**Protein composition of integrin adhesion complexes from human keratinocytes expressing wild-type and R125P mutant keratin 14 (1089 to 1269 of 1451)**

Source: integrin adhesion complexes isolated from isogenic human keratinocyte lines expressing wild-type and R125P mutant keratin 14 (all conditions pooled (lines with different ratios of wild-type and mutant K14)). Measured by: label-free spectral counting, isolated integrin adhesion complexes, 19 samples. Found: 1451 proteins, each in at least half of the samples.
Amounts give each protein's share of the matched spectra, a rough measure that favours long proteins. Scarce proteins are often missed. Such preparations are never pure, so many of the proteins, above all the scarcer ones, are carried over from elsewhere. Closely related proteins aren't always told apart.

| symbol | name | share (ppm) | seen in | annotated in |
| --- | --- | --- | --- | --- |
| EXOSC7 | Exosome complex component RRP42 | 60 | 13/19 | nucleus and nucleolus |
| CANX | Calnexin | 60 | 15/19 | endoplasmic reticulum and mitochondrion |
| IMP3 | U3 small nucleolar ribonucleoprotein protein IMP3 | 60 | 14/19 | nucleus and nucleolus |
| SH3BP4 | SH3 domain-binding protein 4 | 60 | 15/19 | membrane and clathrin-coated pit |
| HK1 | Hexokinase-1 | 59 | 14/19 | mitochondrion and cytoplasm |
| MCMBP | Mini-chromosome maintenance complex-binding protein | 59 | 12/19 | nucleus |
| RCL1 | RNA 3'-terminal phosphate cyclase-like protein | 59 | 12/19 | nucleus and nucleolus |
| UBA6 | Ubiquitin-like modifier-activating enzyme 6 | 59 | 15/19 |  |
| FAM98A | Protein FAM98A | 59 | 14/19 |  |
| IDE | Insulin-degrading enzyme | 59 | 13/19 | cytoplasm and cytosol |
| MYO5A | Unconventional myosin-Va | 58 | 13/19 |  |
| TTN | Titin | 58 | 15/19 | cytoplasm and nucleus |
| SMAD2 | Mothers against decapentaplegic homolog 2 | 58 | 15/19 | cytoplasm and nucleus |
| DLG5 | Disks large homolog 5 | 58 | 12/19 | cell junction and cell membrane |
| ATP1B3 | Sodium/potassium-transporting ATPase subunit beta-3 | 58 | 14/19 | apical cell membrane and basolateral cell membrane |
| DUSP14 | Dual specificity protein phosphatase 14 | 58 | 12/19 |  |
| RPF2 | Ribosome production factor 2 homolog | 58 | 12/19 | nucleus and nucleolus |
| ACP1 | Low molecular weight phosphotyrosine protein phosphatase | 57 | 15/19 | cytoplasm |
| RRM2 | Ribonucleoside-diphosphate reductase subunit M2 | 57 | 13/19 | cytoplasm and nucleus |
| CD44 | CD44 antigen | 57 | 18/19 | cell membrane and cell projection |
| IGFBP2 | Insulin-like growth factor-binding protein 2 | 57 | 17/19 | secreted |
| TLE3 | Transducin-like enhancer protein 3 | 57 | 12/19 | nucleus |
| COPS4 | COP9 signalosome complex subunit 4 | 57 | 12/19 | cytoplasm and nucleus |
| PRPS1 | Ribose-phosphate pyrophosphokinase 1 | 57 | 16/19 |  |
| AP3B1 | AP-3 complex subunit beta-1 | 56 | 12/19 | cytoplasmic vesicle and clathrin-coated vesicle membrane |
| PCYT1A | Choline-phosphate cytidylyltransferase A | 56 | 13/19 | cytoplasm and cytosol |
| OGA | Protein O-GlcNAcase | 56 | 14/19 | nucleus and cytoplasm |
| PRKAG1 | 5'-AMP-activated protein kinase subunit gamma-1 | 56 | 12/19 |  |
| ACAP1 | Arf-GAP with coiled-coil, ANK repeat and PH domain-containing protein 1 | 56 | 16/19 | recycling endosome membrane |
| SNX2 | Sorting nexin-2 | 55 | 15/19 | early endosome membrane and cell projection |
| GNAS | Guanine nucleotide-binding protein G(s) subunit alpha isoforms short | 55 | 18/19 | cell membrane |
| FUBP1 | Far upstream element-binding protein 1 | 55 | 11/19 | nucleus |
| PDS5B | Sister chromatid cohesion protein PDS5 homolog B | 55 | 15/19 | nucleus |
| PRDX3 | Thioredoxin-dependent peroxide reductase, mitochondrial | 55 | 13/19 | mitochondrion and cytoplasm |
| COPS3 | COP9 signalosome complex subunit 3 | 55 | 12/19 | cytoplasm and nucleus |
| PAWR | PRKC apoptosis WT1 regulator protein | 55 | 14/19 | cytoplasm and nucleus |
| MPHOSPH10 | U3 small nucleolar ribonucleoprotein protein MPP10 | 55 | 12/19 | nucleus and nucleolus |
| GJB2 | Gap junction beta-2 protein | 55 | 12/19 | cell membrane and cell junction |
| TUBGCP3 | Gamma-tubulin complex component 3 | 54 | 13/19 | cytoplasm and cytoskeleton |
| RAB11A | Ras-related protein Rab-11A | 54 | 16/19 | cell membrane and endosome membrane |
| FKBP15 | FK506-binding protein 15 | 54 | 10/19 | cytoplasm and cell projection |
| AGO2 | Protein argonaute-2 | 54 | 13/19 | cytoplasm and p-body |
| DCAF7 | DDB1- and CUL4-associated factor 7 | 54 | 15/19 | cytoplasm and nucleus |
| NRM | Nurim | 54 | 14/19 | nucleus |
| EIF3F | Eukaryotic translation initiation factor 3 subunit F | 54 | 12/19 | cytoplasm |
| TUFM | Elongation factor Tu, mitochondrial | 54 | 14/19 | mitochondrion |
| SYMPK | Symplekin | 54 | 14/19 | cytoplasm and cytoskeleton |
| CDC40 | Pre-mRNA-processing factor 17 | 53 | 13/19 | nucleus |
| CBR1 | Carbonyl reductase [NADPH] 1 | 53 | 15/19 | cytoplasm |
| AP2S1 | AP-2 complex subunit sigma | 53 | 14/19 | cell membrane and membrane |
| SMU1 | WD40 repeat-containing protein SMU1 | 53 | 14/19 | cytoplasm and nucleus |
| CDA | Cytidine deaminase | 53 | 14/19 |  |
| CRYBG2 | Beta/gamma crystallin domain-containing protein 2 | 53 | 12/19 |  |
| BAZ1B | Tyrosine-protein kinase BAZ1B | 53 | 15/19 | nucleus |
| ERLIN2 | Erlin-2 | 53 | 12/19 | endoplasmic reticulum |
| SQSTM1 | Sequestosome-1 | 52 | 14/19 | cytoplasmic vesicle and autophagosome |
| FIP1L1 | Pre-mRNA 3'-end-processing factor FIP1 | 52 | 11/19 | nucleus |
| ADSL | Adenylosuccinate lyase | 52 | 16/19 |  |
| SAR1A | Small COPII coat GTPase SAR1A | 52 | 19/19 | endoplasmic reticulum and Golgi |
| CGN | Cingulin | 52 | 11/19 | cell junction and tight junction |
| TOP2B | DNA topoisomerase 2-beta | 52 | 13/19 | nucleus and nucleolus |
| ACTR10 | Actin-related protein 10 | 52 | 11/19 | cytoplasm and cytoskeleton |
| SH3PXD2B | SH3 and PX domain-containing protein 2B | 51 | 15/19 | cytoplasm and cell projection |
| CARS1 | Cysteine--tRNA ligase, cytoplasmic | 51 | 14/19 | cytoplasm |
| ST13P4 | Putative protein FAM10A4 | 51 | 13/19 | cytoplasm |
| STK24 | Serine/threonine-protein kinase 24 | 51 | 13/19 | cytoplasm and nucleus |
| DYNC1I2 | Cytoplasmic dynein 1 intermediate chain 2 | 51 | 12/19 | cytoplasm and cytoskeleton |
| PACSIN2 | Protein kinase C and casein kinase substrate in neurons protein 2 | 51 | 12/19 | cytoplasm and cytoskeleton |
| GDA | Guanine deaminase | 51 | 10/19 |  |
| ZCCHC8 | Zinc finger CCHC domain-containing protein 8 | 51 | 11/19 | nucleus and nucleoplasm |
| TACC2 | Transforming acidic coiled-coil-containing protein 2 | 51 | 13/19 | cytoplasm and nucleus |
| UBE2D3 | Ubiquitin-conjugating enzyme E2 D3 | 51 | 14/19 | cell membrane and endosome membrane |
| SH3GL1 | Endophilin-A2 | 51 | 12/19 | cytoplasm and early endosome membrane |
| RAB10 | Ras-related protein Rab-10 | 50 | 14/19 | cytoplasmic vesicle membrane and Golgi |
| SUGP2 | SURP and G-patch domain-containing protein 2 | 50 | 13/19 | nucleus |
| MTAP | S-methyl-5'-thioadenosine phosphorylase | 50 | 14/19 | cytoplasm and nucleus |
| WDR82 | WD repeat-containing protein 82 | 50 | 13/19 | nucleus and chromosome |
| ANXA3 | Annexin A3 | 50 | 12/19 |  |
| SARS1 | Serine--tRNA ligase, cytoplasmic | 50 | 13/19 | cytoplasm and nucleus |
| CNOT7 | CCR4-NOT transcription complex subunit 7 | 50 | 13/19 | nucleus and cytoplasm |
| MBNL1 | Muscleblind-like protein 1 | 50 | 15/19 | nucleus and cytoplasm |
| SRPX | Sushi repeat-containing protein SRPX | 50 | 13/19 | cell surface |
| COL12A1 | Collagen alpha-1(XII) chain | 50 | 11/19 | secreted and extracellular space |
| TMEM201 | Transmembrane protein 201 | 50 | 13/19 | nucleus and cytoplasm |
| SRSF9 | Serine/arginine-rich splicing factor 9 | 49 | 13/19 | nucleus |
| DDX56 | Probable ATP-dependent RNA helicase DDX56 | 49 | 12/19 | nucleus and nucleolus |
| COIL | Coilin | 49 | 17/19 | nucleus and cajal body |
| ITPRID2 | Protein ITPRID2 | 49 | 11/19 | cytoplasm |
| EXOSC3 | Exosome complex component RRP40 | 49 | 16/19 | cytoplasm and nucleus |
| MAPK14 | Mitogen-activated protein kinase 14 | 49 | 15/19 | cytoplasm and nucleus |
| GLUL | Glutamine synthetase | 49 | 10/19 | cytoplasm and cytosol |
| WNT9A | Protein Wnt-9a | 49 | 10/19 | secreted and extracellular space |
| TK1 | Thymidine kinase, cytosolic | 49 | 12/19 | cytoplasm |
| RPA2 | Replication protein A 32 kDa subunit | 48 | 12/19 | nucleus and pml body |
| NANS | N-acetylneuraminate-9-phosphate synthase | 48 | 14/19 |  |
| LIMS1 | LIM and senescent cell antigen-like-containing domain protein 1 | 48 | 19/19 | cell junction and focal adhesion |
| ARF6 | ADP-ribosylation factor 6 | 48 | 16/19 | cytoplasm and cytosol |
| RAP1B | Ras-related protein Rap-1b | 48 | 19/19 | cell membrane and cytoplasm |
| TXNRD1 | Thioredoxin reductase 1, cytoplasmic | 48 | 15/19 | cytoplasm and nucleus |
| KRAS | GTPase KRas | 48 | 13/19 | cell membrane and endomembrane system |
| RRP8 | Ribosomal RNA-processing protein 8 | 48 | 14/19 | nucleus and nucleolus |
| ACIN1 | Apoptotic chromatin condensation inducer in the nucleus | 48 | 12/19 | nucleus and nucleoplasm |
| AHSA1 | Activator of 90 kDa heat shock protein ATPase homolog 1 | 48 | 14/19 | cytoplasm and cytosol |
| TPD52L2 | Tumor protein D54 | 47 | 11/19 |  |
| USP14 | Ubiquitin carboxyl-terminal hydrolase 14 | 47 | 13/19 | cytoplasm and cell membrane |
| CASK | Peripheral plasma membrane protein CASK | 47 | 12/19 | nucleus and cytoplasm |
| HOOK1 | Protein Hook homolog 1 | 47 | 13/19 | cytoplasm and cytoskeleton |
| PWP2 | Periodic tryptophan protein 2 homolog | 47 | 12/19 | nucleus and nucleolus |
| POLR1A | DNA-directed RNA polymerase I subunit RPA1 | 47 | 10/19 | nucleus and nucleolus |
| MORC3 | MORC family CW-type zinc finger protein 3 | 47 | 13/19 | nucleus and nucleoplasm |
| ZNF326 | DBIRD complex subunit ZNF326 | 47 | 14/19 | nucleus |
| ARHGAP29 | Rho GTPase-activating protein 29 | 47 | 13/19 |  |
| RPL38 | Large ribosomal subunit protein eL38 | 47 | 17/19 | cytoplasm |
| TRMT6 | tRNA (adenine(58)-N(1))-methyltransferase non-catalytic subunit TRM6 | 47 | 14/19 | nucleus |
| MCM2 | DNA replication licensing factor MCM2 | 46 | 11/19 | nucleus and chromosome |
| CDC23 | Cell division cycle protein 23 homolog | 46 | 11/19 |  |
| RAB5A | Ras-related protein Rab-5A | 46 | 18/19 | cell membrane and early endosome membrane |
| FAM120A | Constitutive coactivator of PPAR-gamma-like protein 1 | 46 | 12/19 | cytoplasm and cell membrane |
| GTF3C4 | General transcription factor 3C polypeptide 4 | 46 | 13/19 | nucleus |
| PA2G4 | Proliferation-associated protein 2G4 | 46 | 13/19 | cytoplasm and nucleus |
| PUM3 | Pumilio homolog 3 | 46 | 12/19 | nucleus and nucleolus |
| SUN2 | SUN domain-containing protein 2 | 46 | 13/19 | nucleus and endosome membrane |
| ARF4 | ADP-ribosylation factor 4 | 46 | 13/19 | Golgi and membrane |
| WDHD1 | WD repeat and HMG-box DNA-binding protein 1 | 46 | 11/19 | nucleus and nucleoplasm |
| XRN1 | 5'-3' exoribonuclease 1 | 46 | 11/19 | cytoplasm |
| GPR15LG | Protein GPR15LG | 45 | 15/19 | secreted |
| ARL1 | ADP-ribosylation factor-like protein 1 | 45 | 16/19 | Golgi and membrane |
| EWSR1 | RNA-binding protein EWS | 45 | 14/19 | nucleus and cytoplasm |
| RPS26 | Small ribosomal subunit protein eS26 | 45 | 15/19 | cytoplasm and cytosol |
| RNF20 | E3 ubiquitin-protein ligase BRE1A | 45 | 13/19 | nucleus |
| S100A6 | Protein S100-A6 | 45 | 11/19 | nucleus and cytoplasm |
| POTEJ | POTE ankyrin domain family member J | 45 | 13/19 |  |
| NEK9 | Serine/threonine-protein kinase Nek9 | 44 | 14/19 | cytoplasm and nucleus |
| FN3KRP | Ketosamine-3-kinase | 44 | 16/19 |  |
| APOE | Apolipoprotein E | 44 | 11/19 | secreted and extracellular space |
| TIPRL | TIP41-like protein | 44 | 15/19 | cytoplasm |
| DAPK3 | Death-associated protein kinase 3 | 44 | 14/19 | nucleus and pml body |
| TSPO | Translocator protein | 44 | 11/19 | mitochondrion |
| BAG6 | Large proline-rich protein BAG6 | 44 | 11/19 | cytoplasm and cytosol |
| MON2 | Protein MON2 homolog | 44 | 14/19 | early endosome membrane |
| RPS29 | Small ribosomal subunit protein uS14 | 43 | 16/19 | cytoplasm and cytosol |
| UGDH | UDP-glucose 6-dehydrogenase | 43 | 14/19 |  |
| UBAP2L | Ubiquitin-associated protein 2-like | 43 | 15/19 | nucleus and chromosome |
| PSMF1 | Proteasome inhibitor PI31 subunit | 43 | 10/19 | cytoplasm and endoplasmic reticulum |
| NOL10 | Nucleolar protein 10 | 43 | 10/19 | nucleus and nucleolus |
| CTNNBL1 | Beta-catenin-like protein 1 | 43 | 12/19 | nucleus and cytoplasm |
| GAPVD1 | GTPase-activating protein and VPS9 domain-containing protein 1 | 43 | 11/19 | membrane and endosome |
| ANP32B | Acidic leucine-rich nuclear phosphoprotein 32 family member B | 43 | 10/19 | nucleus and cytoplasm |
| ELOB | Elongin-B | 43 | 14/19 | nucleus |
| NOP14 | Nucleolar protein 14 | 43 | 11/19 | nucleus and nucleolus |
| ACOT7 | Cytosolic acyl coenzyme A thioester hydrolase | 43 | 11/19 | cytoplasm and cytosol |
| GNAI1 | Guanine nucleotide-binding protein G(i) subunit alpha-1 | 42 | 13/19 | nucleus and cytoplasm |
| KRT73 | Keratin, type II cytoskeletal 73 | 42 | 16/19 |  |
| KRT82 | Keratin, type II cuticular Hb2 | 42 | 15/19 |  |
| GRB2 | Growth factor receptor-bound protein 2 | 42 | 12/19 | nucleus and cytoplasm |
| GIT1 | ARF GTPase-activating protein GIT1 | 42 | 11/19 | cytoplasm and synapse |
| EPS15 | Epidermal growth factor receptor substrate 15 | 42 | 11/19 | cytoplasm and cell membrane |
| ITCH | E3 ubiquitin-protein ligase Itchy homolog | 42 | 11/19 | cell membrane and cytoplasm |
| SMARCE1 | SWI/SNF-related matrix-associated actin-dependent regulator of chromatin subfamily E member 1 | 42 | 10/19 | nucleus |
| DLG1 | Disks large homolog 1 | 42 | 11/19 | cell membrane and basolateral cell membrane |
| GTF2F2 | General transcription factor IIF subunit 2 | 42 | 11/19 | nucleus |
| TCEA1 | Transcription elongation factor A protein 1 | 42 | 12/19 | nucleus |
| PTBP3 | Polypyrimidine tract-binding protein 3 | 42 | 13/19 |  |
| RRAD | GTP-binding protein RAD | 42 | 10/19 | cell membrane |
| OSBPL9 | Oxysterol-binding protein-related protein 9 | 42 | 15/19 | late endosome membrane and Golgi |
| RBM17 | Splicing factor 45 | 42 | 11/19 | nucleus |
| COPS2 | COP9 signalosome complex subunit 2 | 42 | 11/19 | cytoplasm and nucleus |
| RANBP1 | Ran-specific GTPase-activating protein | 42 | 13/19 |  |
| IRF6 | Interferon regulatory factor 6 | 41 | 14/19 | nucleus and cytoplasm |
| ZNF207 | BUB3-interacting and GLEBS motif-containing protein ZNF207 | 41 | 12/19 | nucleus and chromosome |
| GNPDA1 | Glucosamine-6-phosphate deaminase 1 | 41 | 11/19 | cytoplasm |
| FBLN1 | Fibulin-1 | 41 | 11/19 | secreted and extracellular space |
| LYAR | Cell growth-regulating nucleolar protein | 41 | 13/19 | nucleus and nucleolus |
| TSN | Translin | 41 | 11/19 | cytoplasm and nucleus |
| MT-CO2 | Cytochrome c oxidase subunit 2 | 41 | 12/19 | mitochondrion |
| EIF5B | Eukaryotic translation initiation factor 5B | 41 | 11/19 | cytoplasm |
| KRT12 | Keratin, type I cytoskeletal 12 | 41 | 14/19 |  |
| YTHDF3 | YTH domain-containing family protein 3 | 41 | 14/19 | cytoplasm and cytosol |
| PBRM1 | Protein polybromo-1 | 41 | 11/19 | nucleus |
| TOLLIP | Toll-interacting protein | 40 | 11/19 | cytoplasm and endosome |
| PDXK | Pyridoxal kinase | 40 | 11/19 | cytoplasm and cytosol |